## Proteome of unstimulated human blood CD14+ monocytes from healthy donors (rows 1–298 of 3878)

Monocytes were isolated from the blood of healthy donors by density-gradient separation of mononuclear cells followed by CD14 bead selection. The cells were then kept for 4 hours in culture medium with 5% fetal calf serum without any stimulus. These donors served as controls in a study of hereditary recurrent fever syndromes.

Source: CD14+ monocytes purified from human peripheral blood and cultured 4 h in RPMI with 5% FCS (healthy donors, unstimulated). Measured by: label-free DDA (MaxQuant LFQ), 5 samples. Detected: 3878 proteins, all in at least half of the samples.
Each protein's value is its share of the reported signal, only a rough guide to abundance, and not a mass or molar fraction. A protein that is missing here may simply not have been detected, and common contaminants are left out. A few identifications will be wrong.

- ACTG1 [P63261] | 98000 ppm
- VIM [P08670] | 47000 ppm
- H4C1 [P62805] | 38000 ppm
- H2BC15 [Q99877] | 24000 ppm
- FLNA [P21333] | 22000 ppm
- TMSB4X [P62328] | 22000 ppm
- MYH9 [P35579] | 21000 ppm
- AHNAK [Q09666] | 21000 ppm
- H2AC18 [Q6FI13] | 19000 ppm
- S100A9 [P06702] | 17000 ppm
- ENO1 [P06733] | 16000 ppm
- H2AX [P16104] | 15000 ppm
- MPO [P05164] | 15000 ppm
- PKM [P14618] | 12000 ppm
- LCP1 [P13796] | 11000 ppm
- S100A8 [P05109] | 10000 ppm
- PPIA [P62937] | 10000 ppm
- LYZ [P61626] | 9800 ppm
- ANXA2 [P07355] | 8800 ppm
- GAPDH [P04406] | 8600 ppm
- H1-3 [P16402] | 8500 ppm
- CFL1 [P23528] | 8400 ppm
- MSN [P26038] | 7900 ppm
- PGK1 [P00558] | 7900 ppm
- ANXA1 [P04083] | 7700 ppm
- TMSB10 [P63313] | 7600 ppm
- H1-5 [P16401] | 7500 ppm
- TPM3 [P06753] | 6900 ppm
- TUBA1B [P68363] | 6600 ppm
- TLN1 [Q9Y490] | 6500 ppm
- TUBB4B [P68371] | 5900 ppm
- LMNB1 [P20700] | 5800 ppm
- ALDOA [P04075] | 5200 ppm
- TKT [P29401] | 4900 ppm
- PLEC [Q15149] | 4800 ppm
- TUBB [P07437] | 4400 ppm
- HSPA5 [P11021] | 4300 ppm
- TPI1 [P60174] | 3900 ppm
- CORO1A [P31146] | 3900 ppm
- HNRNPA2B1 [P22626] | 3800 ppm
- Hist1h3a [P68432] | 3700 ppm
- SH3BGRL3 [Q9H299] | 3600 ppm
- EEF1A1/EEF1A1P5 [P68104] | 3500 ppm
- HSPA8 [P11142] | 3400 ppm
- H1-2 [P16403] | 3400 ppm
- PGAM1 [P18669] | 3300 ppm
- HMGB2 [P26583] | 3300 ppm
- LGALS1 [P09382] | 3200 ppm
- YWHAZ [P63104] | 3200 ppm
- ATP5F1B [P06576] | 3000 ppm
- ANXA5 [Q5R1W0] | 2900 ppm
- CAPG [P40121] | 2900 ppm
- MYL6 [P60660] | 2800 ppm
- PDIA3 [P30101] | 2700 ppm
- HCLS1 [P14317] | 2700 ppm
- HNRNPK [P61978] | 2600 ppm
- HSP90B1 [P14625] | 2500 ppm
- HSPA1B/HSPA1A [P0DMV9] | 2400 ppm
- PFN1 [P07737] | 2400 ppm
- ACTN4 [O43707] | 2400 ppm
- HNRNPU [Q00839] | 2400 ppm
- H1-4 [P10412] | 2300 ppm
- ARHGDIB [P52566] | 2300 ppm
- GSTP1 [P09211] | 2300 ppm
- ANXA6 [P08133] | 2300 ppm
- LSP1 [P33241] | 2300 ppm
- NCL [P19338] | 2300 ppm
- P4HB [P07237] | 2200 ppm
- CAT [P04040] | 2200 ppm
- HMGB1/HMGB1P1 [P09429] | 2100 ppm
- IQGAP1 [P46940] | 2100 ppm
- TAGLN2 [P37802] | 2100 ppm
- HSPD1 [P10809] | 2100 ppm
- ATP5F1A [P25705] | 2100 ppm
- MNDA [P41218] | 2100 ppm
- SAMHD1 [Q9Y3Z3] | 2000 ppm
- VCL [P18206] | 2000 ppm
- YWHAB [P31946] | 2000 ppm
- APOBR [Q0VD83] | 1900 ppm
- CAP1 [Q01518] | 1900 ppm
- SERPINB1 [P30740] | 1900 ppm
- PCBP1 [Q15365] | 1800 ppm
- EEF2 [P13639] | 1800 ppm
- PGD [P52209] | 1600 ppm
- HSP90AB1 [P08238] | 1600 ppm
- RNH1 [P13489] | 1600 ppm
- HNRNPM [P52272] | 1600 ppm
- HNRNPA1 [P09651] | 1500 ppm
- UBA1 [P22314] | 1500 ppm
- VCP [P55072] | 1500 ppm
- H2AC6 [Q93077] | 1500 ppm
- NPM1 [P06748] | 1500 ppm
- S100A11 [P31949] | 1500 ppm
- MDH2 [P40926] | 1400 ppm
- HNRNPC [P07910] | 1400 ppm
- GSN [P06396] | 1400 ppm
- ARHGDIA [P52565] | 1400 ppm
- PTMA [P06454] | 1400 ppm
- ERP29 [P30040] | 1400 ppm
- H2BC21 [Q16778] | 1400 ppm
- CLIC1 [O00299] | 1300 ppm
- HNRNPH1 [P31943] | 1300 ppm
- GNAI2/GNAI1 [P04899] | 1300 ppm
- STMN1 [Q6DUB7] | 1300 ppm
- DPYSL2 [Q16555] | 1200 ppm
- ZYX [Q15942] | 1200 ppm
- RPS27A [P62979] | 1200 ppm
- CAPZA1 [P52907] | 1200 ppm
- MACROH2A1 [O75367] | 1200 ppm
- CALM2 [E7EMB3] | 1200 ppm
- HNRNPD [Q14103] | 1200 ppm
- TYMP [P19971] | 1200 ppm
- AK2 [P54819] | 1200 ppm
- CKAP4 [Q07065] | 1100 ppm
- TMPO [P42166] | 1100 ppm
- S100A4 [P26447] | 1100 ppm
- TPM4 [P67936] | 1100 ppm
- ACTN1 [P12814] | 1100 ppm
- VASP [P50552] | 1000 ppm
- DBNL [Q9UJU6] | 1000 ppm
- RAC2 [P15153] | 1000 ppm
- GDI2 [P50395] | 1000 ppm
- LASP1 [Q14847] | 1000 ppm
- ACTR3 [P61158] | 1000 ppm
- PRDX1 [Q06830] | 980 ppm
- TALDO1 [P37837] | 970 ppm
- HSPA9 [P38646] | 960 ppm
- TUBB8 [Q3ZCM7] | 950 ppm
- RPSA [Q4GWZ2] | 940 ppm
- PTPN6 [P29350] | 920 ppm
- PLIN3 [O60664] | 910 ppm
- YWHAE [P62258] | 910 ppm
- HNRNPA3 [P51991] | 870 ppm
- HMGN2 [P05204] | 860 ppm
- HNRNPL [P14866] | 860 ppm
- ITGB2 [P05107] | 850 ppm
- HDGF [P51858] | 840 ppm
- LDHB [P07195] | 820 ppm
- GMFG [O60234] | 820 ppm
- PDIA6 [Q15084] | 820 ppm
- CTSG [P08311] | 810 ppm
- H2AZ2/H2AZ1 [Q71UI9] | 800 ppm
- ARPC1B [O15143] | 800 ppm
- LDHA [P00338] | 790 ppm
- KHSRP [Q92945] | 790 ppm
- CLTC [Q00610] | 790 ppm
- FLNB [O75369] | 790 ppm
- EFHD2 [Q96C19] | 790 ppm
- RPLP1 [P05386] | 780 ppm
- SFPQ [P23246] | 760 ppm
- COTL1 [Q14019] | 760 ppm
- SRSF3 [P84103] | 750 ppm
- EZR [P15311] | 750 ppm
- HSP90AA1 [P07900] | 740 ppm
- SRSF1 [Q07955] | 740 ppm
- FTH1 [P02794] | 740 ppm
- RHOA [P61586] | 740 ppm
- FKBP1A [P62942] | 740 ppm
- LRRFIP1 [Q32MZ4] | 730 ppm
- RPS5 [P46782] | 730 ppm
- NUMA1 [Q14980] | 730 ppm
- CANX [P27824] | 730 ppm
- PARK7 [Q99497] | 720 ppm
- H3-7 [Q5TEC6] | 720 ppm
- CAPZB [P47756] | 710 ppm
- MYO1F [O00160] | 700 ppm
- ACTB [P60709] | 700 ppm
- NONO [Q15233] | 690 ppm
- BASP1 [P80723] | 690 ppm
- MYL12A/MYL12B [P19105] | 690 ppm
- NME2/NME2P1 [P22392] | 680 ppm
- GPI [P06744] | 670 ppm
- CDC42 [P60953] | 670 ppm
- DDX17 [Q92841] | 660 ppm
- CBX3 [Q13185] | 650 ppm
- STIP1 [P31948] | 650 ppm
- EIF5A/EIF5AL1/EIF5A2 [P63241] | 630 ppm
- FABP5 [Q01469] | 630 ppm
- CAST [P20810] | 620 ppm
- SH3BGRL [O75368] | 620 ppm
- EEF1D [P29692] | 620 ppm
- PTBP1 [P26599] | 620 ppm
- S100A6 [P06703] | 610 ppm
- FUBP1 [Q96AE4] | 610 ppm
- FTL [P02792] | 610 ppm
- DBI [P07108] | 600 ppm
- CCT3 [P49368] | 600 ppm
- SET [Q01105] | 590 ppm
- XRCC6 [P12956] | 590 ppm
- CALR [P27797] | 590 ppm
- COX5A [P20674] | 590 ppm
- MDH1 [P40925] | 590 ppm
- SUB1 [P53999] | 590 ppm
- ACTR2 [P61160] | 580 ppm
- PRAM1 [Q96QH2] | 580 ppm
- GANAB [Q14697] | 580 ppm
- PRDX5 [P30044] | 570 ppm
- RHOG [P84095] | 570 ppm
- RBMX [P38159] | 570 ppm
- RAP1B/RAP1BL [P61224] | 570 ppm
- ALYREF [Q86V81] | 570 ppm
- IDH1 [O75874] | 560 ppm
- KCTD12 [Q96CX2] | 560 ppm
- CYBB [P04839] | 550 ppm
- ATP6V1B2 [P21281] | 550 ppm
- PDIA4 [P13667] | 550 ppm
- HLA-B [P01889] | 540 ppm
- LTA4H [P09960] | 530 ppm
- ANP32A [P39687] | 530 ppm
- GLUD1 [P00367] | 530 ppm
- SULT1A1/SULT1A2 [P50225] | 530 ppm
- LAP3 [P28838] | 530 ppm
- TBCA [O75347] | 530 ppm
- PRKCSH [P14314] | 520 ppm
- EEF1G [P26641] | 520 ppm
- H1-10 [Q92522] | 520 ppm
- RPS17 [P08708] | 520 ppm
- MAPRE1 [Q15691] | 510 ppm
- PAK2 [Q13177] | 510 ppm
- YBX1 [P67809] | 510 ppm
- SYNCRIP [O60506] | 510 ppm
- RCSD1 [Q6JBY9] | 510 ppm
- HNRNPF [P52597] | 500 ppm
- RPL5 [P46777] | 500 ppm
- ATP6V1A [P38606] | 500 ppm
- ACO2 [Q99798] | 490 ppm
- YWHAG [P61981] | 490 ppm
- CES1 [P23141] | 490 ppm
- RPL23A [P62750] | 490 ppm
- HSPE1 [P61604] | 490 ppm
- ILF3 [Q12906] | 490 ppm
- NCF2 [P19878] | 480 ppm
- DYNC1H1 [Q14204] | 480 ppm
- CDC37 [Q16543] | 480 ppm
- SUN2 [Q9UH99] | 480 ppm
- MIF [P14174] | 470 ppm
- RPS6 [P62753] | 470 ppm
- CCT2 [P78371] | 460 ppm
- SPTAN1 [Q13813] | 460 ppm
- GPX1 [P07203] | 460 ppm
- PHB1 [P35232] | 460 ppm
- GLIPR2 [Q9H4G4] | 460 ppm
- PGLS [O95336] | 460 ppm
- APEX1 [P27695] | 460 ppm
- PTPRC [P08575] | 450 ppm
- PCMT1 [P22061] | 450 ppm
- PDCD6IP [Q8WUM4] | 450 ppm
- CORO1C [Q9ULV4] | 450 ppm
- ACAT1 [P24752] | 450 ppm
- HADHA [P40939] | 450 ppm
- RPS3A [P61247] | 450 ppm
- RPLP0 [P05388] | 450 ppm
- CDA [P32320] | 450 ppm
- COX4I1 [P13073] | 440 ppm
- MTHFD1 [P11586] | 440 ppm
- PABPC1 [P11940] | 440 ppm
- RPL4 [P36578] | 440 ppm
- HADHB [P55084] | 440 ppm
- TXN [P10599] | 440 ppm
- HNRNPUL2 [Q1KMD3] | 430 ppm
- YWHAH [Q04917] | 430 ppm
- FMNL1 [O95466] | 430 ppm
- MTPN [P58546] | 430 ppm
- HP1BP3 [Q5SSJ5] | 420 ppm
- STK10 [O94804] | 420 ppm
- SOD1 [P00441] | 420 ppm
- CAPN2 [P17655] | 420 ppm
- RPL7 [P18124] | 410 ppm
- EEF1B2 [P24534] | 410 ppm
- ATP5PD [O75947] | 410 ppm
- RRBP1 [Q9P2E9] | 410 ppm
- CSTB [P04080] | 410 ppm
- SND1 [Q7KZF4] | 400 ppm
- SF3B2 [Q13435] | 390 ppm
- COX5B [P10606] | 390 ppm
- IDH2 [P48735] | 390 ppm
- EIF4A3 [P38919] | 390 ppm
- EIF3A [Q14152] | 390 ppm
- NCF1 [P14598] | 390 ppm
- PEBP1 [P30086] | 380 ppm
- TOR1AIP1 [Q5JTV8] | 380 ppm
- GRB2 [P62993] | 380 ppm
- TUFM [P49411] | 380 ppm
- ACAA2 [P42765] | 370 ppm
- SRSF7 [Q16629] | 370 ppm
- RPS8 [P62241] | 370 ppm
- ANXA11 [P50995] | 370 ppm
- RAB7A [P51149] | 370 ppm
- RPL6 [Q02878] | 370 ppm
- VAMP8 [Q9BV40] | 370 ppm
- BCAP31 [P51572] | 360 ppm
- CLTA [P09496] | 360 ppm
- RPN1 [P04843] | 360 ppm
- DHX9 [Q08211] | 360 ppm
- RPS19 [P39019] | 360 ppm
- PSMA1 [P25786] | 360 ppm
- WDR1 [O75083] | 360 ppm
- PPIB [P23284] | 360 ppm

Cytoskeletal proteins such as cytoplasmic actin, vimentin, filamin-A and myosin-9 lead the list, together with core histones. The myeloid alarmins S100A8 and S100A9, myeloperoxidase and lysozyme also rank high, as expected for classical monocytes.